## Rab10 Ras-related protein Rab-10, Rattus norvegicus

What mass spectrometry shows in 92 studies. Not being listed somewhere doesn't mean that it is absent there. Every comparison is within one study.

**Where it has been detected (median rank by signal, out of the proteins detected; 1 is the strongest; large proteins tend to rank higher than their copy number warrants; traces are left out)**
- oligodendrocyte precursor cells | #110 of 3400 (1 study)
- prostate | #120 of 3900 (1 study)
- spinal dorsal horn | #110 of 1700 (1 study)
- cerebellar white matter | #190 of 4900 (1 study)
- cerebellum molecular layer | #200 of 5100 (1 study)
- medial prefrontal cortex | #210 of 4500 (1 study)
- nucleus accumbens | #300 of 5900 (2 studies, 240 to 350)
- cultured neuronal cells | #310 of 6300 (1 study)
- blood | #150 of 1400 (1 study)
- glomerulus | #340 of 6200 (1 study)
- cerebral cortex | #270 of 3900 (1 study)
- medial amygdala | #290 of 4500 (1 study)
- kidney tubules | #470 of 5900 (1 study)
- plantaris muscle | #200 of 1100 (1 study)
- spinal cord | #540 of 6200 (3 studies, 230 to 590)
- cortical neurons | #410 of 3300 (2 studies, 250 to 560)
- RCS cells | #420 of 3400 (1 study)
- periodontal ligament | #190 of 600 (1 study)
- neocortex | #450 of 3300 (1 study)
- INS-1 832/13 cells | #460 of 3200 (1 study)
- lung | #590 of 5100 (3 studies, 550 to 700)
- R28 cells | #540 of 4200 (1 study)
- hippocampus | #560 of 4200 (10 studies, middle half 440 to 660)
- brain | #460 of 2800 (7 studies, 340 to 660)
- NR8383 cells | #690 of 6000 (1 study)
- cardiac fibroblasts | #470 of 2800 (1 study)
- INS-1 cells | #640 of 5000 (1 study)
- neurointermediate lobe of pituitary | #780 of 7400 (2 studies, 490 to 1100)
- Sertoli cells | #600 of 4400 (1 study)
- astrocytes | #550 of 3700 (1 study)
- urine | #400 of 1900 (1 study)
- left atrium | #700 of 5600 (1 study)
- cochlea | #450 of 2000 (1 study)
- INS-1E cells | #800 of 6300 (2 studies, 590 to 1000)
- bone marrow mesenchymal stromal cells | #880 of 7300 (1 study)
- right ventricle | #760 of 5300 (1 study)
- right atrium | #800 of 5700 (1 study)
- spleen | #550 of 2600 (1 study)
- left ventricle | #790 of 5400 (1 study)
- cerebrospinal fluid | #350 of 990 (1 study)
- spermatocytes | #760 of 4300 (1 study)
- skeletal muscle | #630 of 2600 (2 studies, 550 to 700)
- spermatids | #930 of 4200 (1 study)
- trigeminal ganglion | #1200 of 4800 (1 study)
- kidney | #1100 of 4000 (6 studies, 680 to 1300)
- PC12 cells | #1100 of 3600 (3 studies, 880 to 2300)
- testis | #1100 of 3000 (4 studies, 1000 to 1600)
- heart | #920 of 2100 (11 studies, middle half 560 to 1100)
- lateral septum | #1300 of 3800 (1 study)
- atrial cardiomyocytes | #1400 of 4400 (1 study)
- frontal cortex | #1600 of 5800 (2 studies, 510 to 2700)
- thymus | #1300 of 3800 (1 study)
- liver | #1200 of 3400 (9 studies, middle half 1000 to 1400)
- cardiomyocytes | #1400 of 4000 (3 studies, 640 to 1800)
- heart left ventricle | #1400 of 3300 (4 studies, 990 to 2100)
- biotube graft | #980 of 1600 (1 study)
- primitive heart tube | #2600 of 7100 (1 study)
- primary hepatocytes | #1400 of 2200 (1 study)
- submandibular gland | #2200 of 4700 (1 study)
- heart primordium | #2900 of 7200 (1 study)

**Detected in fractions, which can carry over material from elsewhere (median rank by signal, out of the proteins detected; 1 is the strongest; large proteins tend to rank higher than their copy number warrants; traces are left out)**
- brain, synaptic vesicles | #44 of 2300 (2 studies, 26 to 63)
- frontal cortex, synaptosomes | #350 of 6700 (1 study)
- INS-1E cells, membranes | #510 of 9300 (1 study)
- hippocampus, synaptosomes | #250 of 2100 (1 study)
- liver, microsomes | #470 of 5400 (1 study)
- INS-1E cells, cytoplasm | #740 of 6800 (1 study)
- L6 myoblasts, membranes | #760 of 6200 (1 study)
- INS-1E cells, nucleus | #1200 of 9300 (1 study)
- cultured neuronal cells, culture medium | #720 of 2900 (1 study)
- hippocampus, synaptoneurosomes | #980 of 3800 (1 study)

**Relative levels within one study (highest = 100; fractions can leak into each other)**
- brain 100, skeletal muscle 55, spleen 50, lung 40, down to testis 22
- fractions of INS-1E cells: membranes 100, cytoplasm 83, whole 77, nucleus 47

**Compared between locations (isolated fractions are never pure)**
- synaptic vesicle fraction vs synaptosome fraction [Rattus norvegicus brain]: 7.2x higher (n=3)
- brain vs liver [Rattus norvegicus]: 2.9x higher (n=3)
- nucleus vs total lysate [Rattus norvegicus INS-1E cells]: 1.6x lower (n=3)
- liver vs brain [Rattus norvegicus]: 3.2x lower (n=8, technical repeats)
- skeletal muscle vs heart [Rattus norvegicus]: 2.1x higher (n=8, technical repeats)